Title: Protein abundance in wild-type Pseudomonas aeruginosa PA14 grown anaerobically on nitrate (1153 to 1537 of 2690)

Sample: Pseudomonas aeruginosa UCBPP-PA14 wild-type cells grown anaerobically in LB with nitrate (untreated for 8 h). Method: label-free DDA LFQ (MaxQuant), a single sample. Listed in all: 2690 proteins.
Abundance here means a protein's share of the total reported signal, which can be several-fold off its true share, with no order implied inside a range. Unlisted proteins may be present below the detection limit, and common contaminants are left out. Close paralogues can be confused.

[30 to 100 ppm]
• aceK – Isocitrate dehydrogenase kinase/phosphatase
• acsB – Acetyl-coenzyme A synthetase
• aefA – Putative small-conductance mechanosensitive channel protein
• algQ – Alginate regulatory protein AlgQ
• algZ – DNA binding-protein
• alr – Alanine racemase
• amaB – N-carbamoyl-beta-alanine amidohydrolase
• aotO – Succinylglutamate desuccinylase/Aspartoacylase catalytic domain-containing protein
• aprF – Alkaline protease secretion outer membrane protein AprF
• aprI – Alkaline proteinase inhibitor AprI
• aroF-1 – Phospho-2-dehydro-3-deoxyheptonate aldolase
• aroQ1 – 3-dehydroquinate dehydratase
• aspP – ADP-ribose diphosphatase
• attL – Putative alcohol dehydrogenase, iron-containing
• bapA – Putative ATP-binding/permease fusion ABC transporter
• bkdA1 – 2-oxoisovalerate dehydrogenase subunit alpha
• blc – Outer membrane lipoprotein Blc
• btuE – Glutathione peroxidase
• cadA – Putative metal-transporting P-type ATPase
• cas3 – CRISPR-associated nuclease/helicase Cas3 subtype I-F/YPEST
• ccoO – Putative cytochrome c oxidase, cbb3-type, subunit II
• ccoP – Cbb3-type cytochrome c oxidase subunit
• cheY – Putative two-component response regulator
• chpC – Putative chemotaxis protein methyltransferase CheR
• cirA – Putative TonB-dependent receptor
• cmoA – Carboxy-S-adenosyl-L-methionine synthase
• coaX – Type III pantothenate kinase
• cobN – Cobalamin biosynthetic protein CobN
• csaA – CsaA protein
• cycB – Cytochrome c5
• cynS – Cyanate hydratase
• cysD – Sulfate adenylyltransferase subunit 2
• cysH – Adenosine 5'-phosphosulfate reductase
• dapF – Diaminopimelate epimerase
• ddlA – D-alanine--D-alanine ligase
• ddlB – D-alanine--D-alanine ligase
• def – Peptide deformylase
• dgcP – Diguanylate cyclase DgcP
• dnaX – DNA polymerase III subunit gamma/tau
• dnr – Transcriptional regulator Dnr
• dsbG – Thiol:disulfide interchange protein
• elaA – Putative acyltransferase
• etfA-1 – Putative electron transfer flavoprotein, alpha subunit
• fabD – Malonyl CoA-acyl carrier protein transacylase
• fadD2 – Long-chain-fatty-acid--CoA ligase
• fliL – Flagellar protein FliL
• fliN – Flagellar motor switch protein FliN
• fmt – Methionyl-tRNA formyltransferase
• folE1 – GTP cyclohydrolase 1
• folE2 – GTP cyclohydrolase 1
• ftsX – Cell division protein FtsX
• gacA – Response regulator GacA
• gbt – Glycine betaine transmethylase
• glgB – Malto-oligosyltrehalose trehalohydrolase
• glpR – Glycerol-3-phosphate regulon repressor
• gltS – Sodium/glutamate symporter
• gmd – GDP-mannose 4,6-dehydratase
• gmk – Guanylate kinase
• gnyR – Regulatory gene of gnyRDBHAL cluster, GnyR
• gpFI – Putative prophage major tail sheath protein
• greB – Transcription elongation factor GreB
• hchA – Protein/nucleic acid deglycase HchA
• hemA – Glutamyl-tRNA reductase
• hemC – Porphobilinogen deaminase
• hemE – Uroporphyrinogen decarboxylase
• hflD – High frequency lysogenization protein HflD homolog
• hisB – Imidazoleglycerol-phosphate dehydratase
• hisC2 – Histidinol-phosphate aminotransferase
• hisF – Imidazole glycerol phosphate synthase subunit HisF
• hisI – Phosphoribosyl-AMP cyclohydrolase
• hmgA – Homogentisate 1,2-dioxygenase
• hprA – Glycerate dehydrogenase
• hpt – Putative hypoxanthine phosphoribosyltransferase
• hutC – Histidine utilization genes repressor protein
• hutI – Imidazolonepropionase
• ilvA2 – L-threonine dehydratase
• kinB – Histidine kinase
• lnt – Apolipoprotein N-acyltransferase
• lolB – Outer-membrane lipoprotein LolB
• lpd3 – Dihydrolipoyl dehydrogenase
• lptC – Lipopolysaccharide export system protein LptC
• lpxA – Acyl-[acyl-carrier-protein]--UDP-N-acetylglucosamine O-acyltransferase
• lpxD – UDP-3-O-acylglucosamine N-acyltransferase
• lrp – Leucine responsive regulatory protein
• merA – Mercuric reductase
• mexH – RND efflux membrane fusion protein
• minC – Probable septum site-determining protein MinC
• mltF – Membrane-bound lytic murein transglycosylase F
• moaD – Molybdopterin converting factor, small subunit
• modA – Molybdate-binding periplasmic protein modA
• moeA2 – Molybdopterin molybdenumtransferase
• mqoA – Probable malate:quinone oxidoreductase
• mrcB – Penicillin-binding protein 1B
• mreC – Cell shape-determining protein MreC
• msbA – Transport protein MsbA
• mtnD – Acireductone dioxygenase
• nadA – Quinolinate synthase
• nadB – L-aspartate oxidase
• nadK – NAD kinase
• narK2 – Nitrate/nitrite transporter
• narX – Sensor protein
• nfuA – Fe/S biogenesis protein NfuA
• nirD – Siroheme decarboxylase
• nirL – Siroheme decarboxylase
• nqrF – Na(+)-translocating NADH-quinone reductase subunit F
• ntrC – DNA-binding transcriptional regulator NtrC
• nuoH – NADH-quinone oxidoreductase subunit H
• nuoL – NADH dehydrogenase I chain L
• PA14_00120 – Putative 2-OH-lauroyltransferase
• PA14_00490 – Putative hemolysin activation/secretion protein
• PA14_00510 – Putative hemagglutinin
• PA14_00780 – Putative carbonic anhydrases
• PA14_00910 – Type VI secretion system membrane subunit TssM
• PA14_00940 – Type VI secretion system baseplate subunit TssK
• PA14_01160 – Phage_base_V domain-containing protein
• PA14_01240 – Carbonic anhydrase
• PA14_01830 – Adenine deaminase
• PA14_01940 – Putative RND efflux membrane fusion protein
• PA14_01980 – Putative transcriptional regulator, LysR family
• PA14_02300 – Putative short-chain dehydrogenase
• PA14_02910 – Putative transcriptional regulator, IclR family
• PA14_03350 – Uncharacterized protein
• PA14_03490 – Putative decarboxylase
• PA14_03860 – Putative glutamine synthetase
• PA14_04040 – DUF2059 domain-containing protein
• PA14_04510 – G domain-containing protein
• PA14_04520 – DUF2868 domain-containing protein
• PA14_04810 – Aldehyde dehydrogenase
• PA14_05160 – Pyridoxal phosphate homeostasis protein
• PA14_05300 – Putative tonB domain protein
• PA14_05440 – Uncharacterized protein
• PA14_05820 – Putative acyl-CoA transferase
• PA14_06130 – Virginiamycin B lyase
• PA14_06960 – Putative oxidoreductase
• PA14_07250 – Putative isomerase
• PA14_07355 – CMD domain-containing protein
• PA14_07780 – Putative phosphotransferase
• PA14_07810 – DUF3530 family protein
• PA14_07870 – Putative binding protein component of ABC transporter
• PA14_08430 – Putative ATPase associated with various cellular activities
• PA14_09580 – NMO domain-containing protein
• PA14_10530 – Putative transcriptional regulator, GntR family
• PA14_11250 – dTDP-4-dehydrorhamnose reductase
• PA14_11260 – Putative NAD-dependent epimerase
• PA14_11370 – Putative lipoprotein
• PA14_12260 – Uncharacterized protein
• PA14_12630 – Putative ATP-dependent helicase
• PA14_13090 – Probable 3-ketoacyl-CoA thiolase
• PA14_13340 – Predicted extracellular nuclease
• PA14_13350 – Imm52 domain-containing protein
• PA14_13720 – Zinc-binding protein
• PA14_13840 – Putative peptidyl-prolyl cis-trans isomerase
• PA14_14170 – Putative glutathione S-transferase
• PA14_14370 – Putative ABC-transporter ATP-binding component
• PA14_15100 – Putative peptidase
• PA14_15600 – T5orf172 domain-containing protein
• PA14_16560 – Putative lipoprotein
• PA14_16590 – TIGR00266 family protein
• PA14_16610 – Putative lipoprotein
• PA14_16740 – Putative carboxyvinyl-carboxyphosphonate phosphorylmutase
• PA14_16820 – Putative efflux transmembrane protein
• PA14_17410 – S-formylglutathione hydrolase
• PA14_17600 – Putative secreted protein
• PA14_19210 – Putative dihydrofolate reductase
• PA14_19450 – UPF0502 protein PA14_19450
• PA14_19600 – HopJ type III effector protein
• PA14_19610 – DUF1244 domain-containing protein
• PA14_19740 – Putative enoyl CoA-hydratase/isomerase family protein
• PA14_20690 – DUF2064 domain-containing protein
• PA14_20780 – Putative sensor histidine kinase/response regulator
• PA14_21000 – Condensation domain-containing protein
• PA14_21440 – Putative HIT family protein
• PA14_21710 – Putative acetyltransferase
• PA14_21830 – DUF1232 domain-containing protein
• PA14_23210 – Putative phosphoglycolate phosphatase
• PA14_23670 – Putative bleomycin resistance protein
• PA14_24610 – Putative hydrolase
• PA14_24730 – Deoxyguanosinetriphosphate triphosphohydrolase-like protein
• PA14_25520 – UPF0434 protein PA14_25520
• PA14_26940 – CHAD domain-containing protein
• PA14_26960 – Putative acyl-CoA thioesterase
• PA14_27070 – Putative membrane protein
• PA14_27150 – Putative ABC transporter, ATP-binding protein
• PA14_27360 – Putative enoyl-CoA hydratase
• PA14_28280 – Putative phenazine biosynthesis protein, PhzF family
• PA14_28920 – Putative chaperone
• PA14_29160 – VWA domain-containing protein
• PA14_29740 – Histidine kinase
• PA14_30070 – Putative secretion system protein
• PA14_30100 – JmjC domain-containing protein
• PA14_30620 – Putative transcriptional regulator, AraC family
• PA14_30710 – Putative activator of osmoprotectant transporter
• PA14_30830 – Putative two-component response regulator
• PA14_31610 – Putative membrane protein, TerC family
• PA14_31850 – Putative protease
• PA14_31870 – Putative RND efflux membrane fusion protein
• PA14_33420 – Putative hydrolase
• PA14_33900 – Putative aldehyde dehydrogenase
• PA14_35790 – Putative homospermidine synthase
• PA14_35850 – Uncharacterized protein
• PA14_36450 – NAD-dependent epimerase
• PA14_36605 – Probable glycosyl hydrolase
• PA14_36670 – DUF72 domain-containing protein
• PA14_37690 – Putative sensory box protein
• PA14_38140 – Putative glutamine synthetase
• PA14_39070 – Peptidase inhibitor I78 family protein
• PA14_39390 – Ribosomal protein S6 modification enzyme
• PA14_41070 – Methyltransf_11 domain-containing protein
• PA14_41080 – Putative hydroxyacylglutathione hydrolase
• PA14_41160 – Putative ATP-binding component of ABC transporter
• PA14_41680 – Putative phosphoenolpyruvate synthase regulatory protein
• PA14_41800 – Putative transcriptional regulator
• PA14_41950 – Putative enoyl-CoA hydratase/isomerase
• PA14_41980 – Lipoprotein
• PA14_43190 – Probable oxidoreductase
• PA14_44100 – Uncharacterized protein
• PA14_44120 – Putative 3-hydroxyisobutyrate dehydrogenase
• PA14_44430 – FixH family protein
• PA14_44690 – Putative transcriptional regulator, GntR family
• PA14_45840 – YecA family protein
• PA14_45930 – EAL domain-containing protein
• PA14_45970 – Putative cation-transporting P-type ATPase
• PA14_46620 – Putative pyridine nucleotide-disulphide oxidoreductase
• PA14_47080 – Putative transcriptional regulator
• PA14_47360 – Putative oligopeptidase
• PA14_48590 – Methyltransf_25 domain-containing protein
• PA14_48840 – Putative dimethylarginine dimethylaminohydrolase
• PA14_49330 – DLH domain-containing protein
• PA14_50300 – Glyco_trans_2-like domain-containing protein
• PA14_50590 – Probable heat shock protein (Hsp90 family)
• PA14_50600 – Probable transcriptional regulator
• PA14_50660 – Putative cysteine synthase
• PA14_52020 – DUF2066 domain-containing protein
• PA14_52350 – Lysylphosphatidylglycerol synthase
• PA14_52370 – VirJ domain-containing protein
• PA14_52610 – Possible threonine aldolase
• PA14_52930 – Probable transcriptional regulator
• PA14_53090 – Probable transcriptional regulator
• PA14_53300 – Alkyl hydroperoxide reductase C
• PA14_54080 – Transgly domain-containing protein
• PA14_56660 – Probable xenobiotic reductase B
• PA14_56790 – Putative GGDEF domain/EAL domain protein
• PA14_56880 – Putative membrane fusion protein
• PA14_57030 – Putative membrane protein
• PA14_57110 – Putative mechanosensitive ion channel family protein
• PA14_57180 – Corrinoid adenosyltransferase
• PA14_57680 – Putative hydrolase
• PA14_57740 – GTP cyclohydrolase 1 type 2 homolog
• PA14_57880 – Putative toluene tolerance ABC efflux transporter
• PA14_57900 – 3-deoxy-D-manno-octulosonate 8-phosphate phosphatase KdsC
• PA14_57950 – Putative ribosomal subunit interface protein
• PA14_58060 – UPF0307 protein PA14_58060
• PA14_58080 – Putative carbon-nitrogen hydrolase
• PA14_58090 – YhdP central domain-containing protein
• PA14_58270 – DUF2138 domain-containing protein
• PA14_58320 – Histidine kinase
• PA14_58840 – DUF1780 domain-containing protein
• PA14_60270 – Putative Glycine/D-amino acid oxidases
• PA14_60920 – Putative cobalamin synthesis protein/P47K family protein
• PA14_61430 – Aminopeptidase
• PA14_61590 – Putative sugar nucleotide epimerase
• PA14_62190 – Tetratricopeptide repeat protein
• PA14_62240 – Pentapeptide repeat-containing protein
• PA14_62660 – DUF2845 domain-containing protein
• PA14_64440 – Oxaloacetate decarboxylase
• PA14_64490 – Rho_N domain-containing protein
• PA14_65470 – HDOD domain-containing protein
• PA14_65570 – Histidine kinase
• PA14_65640 – Phytase-like domain-containing protein
• PA14_65720 – Putative lipoprotein
• PA14_66320 – Putative sensory box protein
• PA14_66760 – Putative cell division protein
• PA14_67460 – Putative lipoprotein
• PA14_67790 – Putative membrane-bound metallopeptidase
• PA14_67860 – Putative ABC-type amino acid transporter
• PA14_68530 – Putative 3-hydroxyacyl-CoA dehydrogenase, NAD binding domain
• PA14_68800 – Putative phosphate transport regulator
• PA14_69040 – 5-formyltetrahydrofolate cyclo-ligase
• PA14_69110 – Putative oxidoreductase, zinc-binding
• PA14_69950 – Putative acetyl-CoA hydrolase/transferase
• PA14_70050 – DUF1318 domain-containing protein
• PA14_70070 – DctA-YdbH domain-containing protein
• PA14_70360 – DUF4124 domain-containing protein
• PA14_70400 – DUF4870 domain-containing protein
• PA14_70490 – Putative lipoprotein
• PA14_70580 – Putative signal transduction protein
• PA14_71030 – Putative glycine betaine/L-proline ABC transporter, periplasmic component
• PA14_71640 – Putative transcriptional regulator, LysR family
• PA14_71830 – DUF3142 domain-containing protein
• PA14_72400 – Putative N-acetylmuramoyl-L-alanine amidase family protein
• PA14_72430 – Putative hydrolase
• PA14_73140 – Putative cyclopropan-fatty-acyl-phospholipid synthase
• pabC – 4-amino-4-deoxychorismate lyase
• pac – Putative penicillin amidase
• panB2 – 3-methyl-2-oxobutanoate hydroxymethyltransferase 2
• panE – 2-dehydropantoate 2-reductase
• pcd – Aldehyde dehydrogenase (NAD(+))
• pcm – Protein-L-isoaspartate O-methyltransferase
• pgl – 6-phosphogluconolactonase
• phhA – Phe-4-monooxygenase
• phhR – Transcriptional regulatory protein TyrR
• phoQ – Histidine kinase
• phuR – Putative haem/haemoglobin uptake outer membrane receptor PhuR
• phzH – Potential phenazine-modifying enzyme
• pilC – Type 4 fimbrial biogenesis protein pilC
• pilF – Type 4 fimbrial biogenesis protein PilF
• pmrA – Two-component response regulator
• pmrB – Histidine kinase
• popB – Translocator protein PopB
• popD – Translocator outer membrane protein PopD
• ppnP – Pyrimidine/purine nucleoside phosphorylase
• prfH – Putative peptide chain release factor
• psrA – Transcriptional regulator PsrA
• pstB – Phosphate ABC transporter, ATP-binding protein
• pstS – Phosphate-binding protein PstS
• pth – Peptidyl-tRNA hydrolase
• ptsN – Nitrogen regulatory IIA protein
• purU1 – Formyltetrahydrofolate deformylase
• pyoS3I – Immunity protein S3I structureal protein
• pyrF – Orotidine 5'-phosphate decarboxylase
• pyrR – Bifunctional protein PyrR
• radA – DNA repair protein RadA
• retS – Histidine kinase
• ribC – Riboflavin synthase alpha chain
• ribD – Riboflavin biosynthesis protein RibD
• ribF – Riboflavin biosynthesis protein
• rimM – Ribosome maturation factor RimM
• rimP – Ribosome maturation factor RimP
• rlmN – Dual-specificity RNA methyltransferase RlmN
• rluC – Pseudouridine synthase
• rnpA – Ribonuclease P protein component
• rph – Ribonuclease PH
• rpoZ – DNA-directed RNA polymerase subunit omega
• rsmC – Ribosomal RNA small subunit methyltransferase C
• rsmI – Ribosomal RNA small subunit methyltransferase I
• rubB – Putative rubredoxin reductase
• sbcB – Exodeoxyribonuclease I
• secE – Protein translocase subunit SecE
• sltB1 – Soluble lytic transglycosylase B
• srkA – Stress response kinase A
• sspA – Stringent starvation protein A
• surE – 5'-nucleotidase SurE
• thiD – Phosphomethylpyrimidine kinase
• tmk – Thymidylate kinase
• tnpT – Cointegrate resolution protein T
• tolA – TolA protein
• tolR – Tol-Pal system protein TolR
• treA – Periplasmic trehalase
• trmA – tRNA/tmRNA (uracil-C(5))-methyltransferase
• trmJ – tRNA (cytidine/uridine/adenosine-2'-O-)-methyltransferase TrmJ
• truA – tRNA pseudouridine synthase A
• truB – tRNA pseudouridine synthase B
• truD – tRNA pseudouridine synthase D
• tyrS – Tyrosine--tRNA ligase
• ubiD – 3-octaprenyl-4-hydroxybenzoate carboxy-lyase
• ubiH – 2-octaprenyl-6-methoxyphenyl hydroxylase
• ubiJ – Ubiquinone biosynthesis accessory factor UbiJ
• ureC – Urease subunit alpha
• waaF – Heptosyltransferase II
• waaX – Putative lipopolysaccharide core biosynthesis protein
• wbpM – Nucleotide sugar epimerase/dehydratase WbpM
• wspE – Histidine kinase
• xcpS – General secretion pathway protein F
• xthA – Exodeoxyribonuclease III
• yaaJ – Putative Na+/alanine symporter
• yadG – Putative ABC transporter, ATP-binding protein
• yaeJ – RF_PROK_I domain-containing protein
• yafJ – Putative glutamine amidotransferase
• yaiL – Uncharacterized protein
• ybdG – Putative mechanosensitive ion channel family protein
• ybdL – Putative aminotransferase
• ycaJ – Replication-associated recombination protein A
• ycfH – Putative deoxyribonuclease, TatD family
• ycfJ – Putative outer membrane protein
• yciI – Putative cytoplasmic protein
• yciK – Putative oxidoreductase, short-chain dehydrogenase/reductase family
• ydhD – Glutaredoxin
• yegE – Diguanylate cyclase
• yfdC – Putative transporter, formate/nitrite transporter family
• yhbY – Putative RNA-binding protein
• yhdW – Putative amino-acid ABC transporter binding protei
• yjfH – 23S rRNA (guanosine-2-O-)-methyltransferase RlmB
• yncB – Putative NADP-dependent oxidoreductase
• yqhC – Putative transcriptional regulator
• yrbF – Putative ATP-binding component of ABC transporter